# Akkermansia muciniphila Redoxin domain protein (Amuc_0260)

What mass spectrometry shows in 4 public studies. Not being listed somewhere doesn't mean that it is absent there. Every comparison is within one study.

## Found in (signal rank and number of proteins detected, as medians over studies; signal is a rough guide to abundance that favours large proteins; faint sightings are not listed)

- cultured cells — #440 of 1100 (2 studies, 330 to 540)
- feces (Mus musculus with Bacteroides caecimuris with Akkermansia muciniphila) — #1100 of 3900 (1 study)

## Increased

- feces of gnotobiotic mice colonized with Bacteroides caecimuris | added Akkermansia muciniphila vs Bacteroides caecimuris alone, in control mice | quantified only in wild type, +Akkermansia (n=6)

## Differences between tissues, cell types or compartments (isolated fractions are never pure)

- secreted fractions of Akkermansia muciniphila culture medium | extracellular vesicles vs EV-free supernatant | 2.1× higher (n=3)